Title: RNA-binding protein NOB1 (nob1), Danio rerio

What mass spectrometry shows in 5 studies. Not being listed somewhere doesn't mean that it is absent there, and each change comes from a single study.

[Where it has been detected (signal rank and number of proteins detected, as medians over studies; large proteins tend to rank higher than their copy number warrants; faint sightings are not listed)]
- PAC2 cells [#1900 of 6400 (1 study)]
- embryo [#2600 of 5700 (2 studies, 1500 to 3600)]
- liver [#2700 of 5200 (1 study)]
- larval trunk [#3800 of 5700 (1 study)]

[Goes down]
- zebrafish PAC2 embryonic cell line cultured cells | day 18 (early stationary phase) vs day 7 (mid-exponential phase) | 1.6× (n=3)